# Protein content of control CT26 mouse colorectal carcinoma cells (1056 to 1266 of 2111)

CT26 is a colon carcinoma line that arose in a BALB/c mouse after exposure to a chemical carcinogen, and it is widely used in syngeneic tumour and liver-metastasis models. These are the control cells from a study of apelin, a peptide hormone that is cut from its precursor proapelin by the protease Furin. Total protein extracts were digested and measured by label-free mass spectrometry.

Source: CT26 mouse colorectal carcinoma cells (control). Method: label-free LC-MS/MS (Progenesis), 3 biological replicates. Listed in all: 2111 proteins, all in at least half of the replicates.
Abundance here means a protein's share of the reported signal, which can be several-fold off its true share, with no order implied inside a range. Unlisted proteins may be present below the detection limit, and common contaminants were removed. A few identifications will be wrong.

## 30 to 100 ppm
gene	protein_name
Acaca/Acacb	Acetyl-CoA carboxylase 1
Acbd3	Golgi resident protein GCP60
Acin1	Apoptotic chromatin condensation inducer in the nucleus
Acot9/Acot10	Acyl-coenzyme A thioesterase 9, mitochondrial
Acsl5	Long-chain-fatty-acid--CoA ligase 5
Actr1a	Alpha-centractin
Adh7	All-trans-retinol dehydrogenase [NAD(+)] ADH7
Ahcyl1/Ahcyl2	S-adenosylhomocysteine hydrolase-like protein 1
Alad	Delta-aminolevulinic acid dehydratase
Aldh16a1	Aldehyde dehydrogenase family 16 member A1
Ampd2	AMP deaminase 2
Anxa11	Annexin A11
Ap2a1	AP-2 complex subunit alpha-1
Arfip1	Arfaptin-1
Arhgef2	Rho guanine nucleotide exchange factor 2
Arl6ip5	PRA1 family protein 3
Arpin	Arpin
Asl	Argininosuccinate lyase
Atad1	Outer mitochondrial transmembrane helix translocase
Atp2b1/Atp2b4/Atp2b2	Plasma membrane calcium-transporting ATPase 1
Atxn2	Ataxin-2
Bag3	BAG family molecular chaperone regulator 3
Baiap2	BAR/IMD domain-containing adapter protein 2
Banf1	Barrier-to-autointegration factor
Bin1	Myc box-dependent-interacting protein 1
Bzw2	eIF5-mimic protein 1
Capzb	Capping protein (Actin filament) muscle Z-line, beta, isoform CRA_a
Ccar2	Cell cycle and apoptosis regulator protein 2
Ccnl1	Cyclin-L1
Cd2ap	CD2-associated protein
Cdc73	Parafibromin
Chmp4b	Charged multivesicular body protein 4b
Ciapin1	Anamorsin
Clpp	ATP-dependent Clp protease proteolytic subunit, mitochondrial
Clptm1	Putative lipid scramblase CLPTM1
Cnot1	CCR4-NOT transcription complex subunit 1
Cnpy2	Protein canopy homolog 2
Csnk2a2	Casein kinase II subunit alpha'
Csrp1	Cysteine and glycine-rich protein 1
Ctbp1	C-terminal-binding protein 1
Cuta	Protein CutA
Cyb5a	Cytochrome b5
Cyb5r1	NADH-cytochrome b5 reductase 1
Cycs/Cyct	Cytochrome c, somatic
Dazap1	DAZ-associated protein 1
Ddx19a	ATP-dependent RNA helicase DDX19A
Ddx27	Probable ATP-dependent RNA helicase DDX27
Degs1	Sphingolipid delta(4)-desaturase DES1
Dis3	Exosome complex exonuclease RRP44
Dnajc11	DnaJ homolog subfamily C member 11
Dnttip2	Deoxynucleotidyltransferase terminal-interacting protein 2
Dpm1	Dolichol-phosphate mannosyltransferase subunit 1
Drg1	Developmentally-regulated GTP-binding protein 1
Eea1	Early endosome antigen 1
Elp1	Elongator complex protein 1
Emc2	ER membrane protein complex subunit 2
Eps8l2	Epidermal growth factor receptor kinase substrate 8-like protein 2
Fen1	Flap endonuclease 1
Fkbp1a	Peptidyl-prolyl cis-trans isomerase FKBP1A
Fkbp2	Peptidyl-prolyl cis-trans isomerase FKBP2
Gatad2b	Transcriptional repressor p66-beta
Gfap	Glial fibrillary acidic protein
Gnas	Guanine nucleotide-binding protein G(s) subunit alpha isoforms XLas
Gtpbp1	GTP-binding protein 1
Heatr1	HEAT repeat containing 1
Heatr3	HEAT repeat-containing protein 3
Hmgcs1	Hydroxymethylglutaryl-CoA synthase, cytoplasmic
Hnrnpll	Heterogeneous nuclear ribonucleoprotein L-like
Hnrnpul1	Heterogeneous nuclear ribonucleoprotein U-like protein 1
Hnrnpul2	Heterogeneous nuclear ribonucleoprotein U-like protein 2
Hp1bp3	Heterochromatin protein 1-binding protein 3
Hspa14	Heat shock 70 kDa protein 14
Huwe1/Ttc23l	E3 ubiquitin-protein ligase HUWE1
Iars2	Isoleucine--tRNA ligase, mitochondrial
Igbp1/Igbp1b	Immunoglobulin-binding protein 1
Inf2	Inverted formin-2
Isg15	Ubiquitin-like protein ISG15
Itga5	Integrin alpha-5
Jpt2	Jupiter microtubule associated homolog 2
Kifc1	Kinesin-like protein KIFC1
Lamb1	Laminin subunit beta-1
Larp1	La-related protein 1
Lgals7	Galectin-7
Lmf2	Lipase maturation factor 2
Lpp	Lipoma-preferred partner homolog
Lrrc47	Leucine-rich repeat-containing protein 47
Lrrfip1	Leucine-rich repeat flightless-interacting protein 1
Lsm14b	Protein LSM14 homolog B
Luc7l3	Luc7-like protein 3
Map2k1/Map2k2	Dual specificity mitogen-activated protein kinase kinase 1
Marcks	Myristoylated alanine-rich C-kinase substrate
Mat2b	Methionine adenosyltransferase 2 subunit beta
Mki67	Proliferation marker protein Ki-67
Mtdh	Protein LYRIC
Mtrex	Exosome RNA helicase MTR4
Mtx1	Metaxin-1
Myef2	Myelin expression factor 2
Naa25	N-alpha-acetyltransferase 25, NatB auxiliary subunit
Ncaph	Condensin complex subunit 2
Ndufa8	NADH dehydrogenase [ubiquinone] 1 alpha subcomplex subunit 8
Ndufb10	NADH dehydrogenase [ubiquinone] 1 beta subcomplex subunit 10
Nop16	Nucleolar protein 16
Nsdhl	Sterol-4-alpha-carboxylate 3-dehydrogenase, decarboxylating
Nup153	Nuclear pore complex protein Nup153
Nup160	Nuclear pore complex protein Nup160
Nup35	Nucleoporin NUP35
Nup50	Nuclear pore complex protein Nup50
Obsl1	Obscurin-like protein 1
Oga	Protein O-GlcNAcase
Ogdh	2-oxoglutarate dehydrogenase complex component E1
Ostf1	Osteoclast-stimulating factor 1
Pafah1b3	Platelet-activating factor acetylhydrolase IB subunit alpha1
Papss1/Papss2	Bifunctional 3'-phosphoadenosine 5'-phosphosulfate synthase 1
Pbdc1	Protein PBDC1
Pds5a	Sister chromatid cohesion protein PDS5 homolog A
Pepd	Xaa-Pro dipeptidase
Pes1	Pescadillo homolog
Pfdn1	Prefoldin subunit 1
Pfdn5	Prefoldin subunit 5
Pgam5/Rev1	Serine/threonine-protein phosphatase PGAM5, mitochondrial
Plaa	Phospholipase A-2-activating protein
Plcb3	1-phosphatidylinositol 4,5-bisphosphate phosphodiesterase beta-3
Pmpca	Mitochondrial-processing peptidase subunit alpha
Pmpcb	Mitochondrial-processing peptidase subunit beta
Polr2b	DNA-directed RNA polymerase II subunit RPB2
Polr2h	DNA-directed RNA polymerases I, II, and III subunit RPABC3
Pop1	Blood vessel epicardial substance
Ppat	Amidophosphoribosyltransferase
Ppp1cc	Serine/threonine-protein phosphatase PP1-gamma catalytic subunit
Ppp1r12a/Ppp1r12b	Protein phosphatase 1 regulatory subunit 12A
Ppp1r14b	Protein phosphatase 1 regulatory subunit 14B
Ppp5c	Serine/threonine-protein phosphatase 5
Prkaa1	5'-AMP-activated protein kinase catalytic subunit alpha-1
Prkar1a/Prkar1b	cAMP-dependent protein kinase type I-alpha regulatory subunit
Prkar2a	cAMP-dependent protein kinase type II-alpha regulatory subunit
Prmt5	Protein arginine N-methyltransferase 5
Prpf4	U4/U6 small nuclear ribonucleoprotein Prp4
Prpf40a	Pre-mRNA-processing factor 40 homolog A
Prps2	Ribose-phosphate pyrophosphokinase 2
Psip1	PC4 and SFRS1-interacting protein
Psmg1	Proteasome assembly chaperone 1
Ptbp2	Polypyrimidine tract-binding protein 2
Ptrh2	Peptidyl-tRNA hydrolase 2, mitochondrial
Pum2/Pum1	Pumilio homolog 2
Pycr3	Pyrroline-5-carboxylate reductase 3
Qdpr	Dihydropteridine reductase
Rab21	Ras-related protein Rab-21
Rap1gds1	Rap1 GTPase-GDP dissociation stimulator 1
Rbm28	RNA-binding protein 28
Rbms1/Rbms3	RNA-binding motif, single-stranded-interacting protein 1
Rfc2	Replication factor C subunit 2
Rnps1	RNA-binding protein with serine-rich domain 1
Rpa3	Replication protein A 14 kDa subunit
Rpf2	Ribosome production factor 2 homolog
Rpl7l1	Large ribosomal subunit protein uL30-like 1
Rprd1b	Regulation of nuclear pre-mRNA domain-containing protein 1B
Rrp12	RRP12-like protein
Rrs1	Ribosome biogenesis regulatory protein homolog
Samm50	Sorting and assembly machinery component 50 homolog
Sart1	U4/U6.U5 tri-snRNP-associated protein 1
Sart3	Spliceosome associated factor 3, U4/U6 recycling protein
Sdcbp	Syntenin-1
Sec23ip	SEC23-interacting protein
Sec24c	Protein Sec24c
Septin8	Septin-8
Shmt1	Serine hydroxymethyltransferase, cytosolic
Skp1	S-phase kinase-associated protein 1
Slc12a2	Solute carrier family 12 member 2
Slc7a1	High affinity cationic amino acid transporter 1
Smu1	WD40 repeat-containing protein SMU1
Snrpg	Small nuclear ribonucleoprotein G
Snx12	Sorting nexin-12
Sqstm1	Sequestosome-1
Srp72	Signal recognition particle subunit SRP72
Srprb	Signal recognition particle receptor subunit beta
Srsf5	Serine/arginine-rich splicing factor 5
Stk24/Stk26/Stk25	Serine/threonine-protein kinase 24
Strn3	Striatin-3
Stt3a	Dolichyl-diphosphooligosaccharide--protein glycosyltransferase subunit STT3A
Stub1	E3 ubiquitin-protein ligase CHIP
Supt5h	Transcription elongation factor SPT5
Taf15	Protein Taf15
Tcof1	Treacle protein
Tmem176b	Transmembrane protein 176B
Tnks1bp1	182 kDa tankyrase-1-binding protein
Tns3/Tns1/Tns2	Tensin-3
Tomm70	Mitochondrial import receptor subunit TOM70
Tpm1/Tpm2	Tropomyosin alpha-1 chain
Tuba1a/Tuba3a	Tubulin alpha-1A chain
Tubb2a	Tubulin beta-2A chain
Tyms	Thymidylate synthase
Uba6	Ubiquitin-like modifier-activating enzyme 6
Ubap2	Ubiquitin-associated protein 2
Ube2d3/Ube2d1/Ube2d2b	Ubiquitin-conjugating enzyme E2 D3
Ube3a	Ubiquitin-protein ligase E3A
Ubqln2	Ubiquilin-2
Ubtf	Nucleolar transcription factor 1
Uchl3/Uchl4	Ubiquitin carboxyl-terminal hydrolase isozyme L3
Uhrf1/Uhrf2	E3 ubiquitin-protein ligase UHRF1
Usp39	Ubiquitin carboxyl-terminal hydrolase 39
Vac14	Protein VAC14 homolog
Vamp3/Vamp2	Vesicle-associated membrane protein 3
Vapb	Vesicle-associated membrane protein-associated protein B
Vps29	Vacuolar protein sorting-associated protein 29
Vps4b/Fignl1/Vps4a	Vacuolar protein sorting-associated protein 4B
Wnk1	Serine/threonine-protein kinase WNK1
Yars1	Tyrosine--tRNA ligase, cytoplasmic
Zc3h15	Zinc finger CCCH domain-containing protein 15
Znf207	BUB3-interacting and GLEBS motif-containing protein ZNF207
Zw10	Centromere/kinetochore protein zw10 homolog
Zwint	Outer kinetochore KNL1 complex subunit ZWINT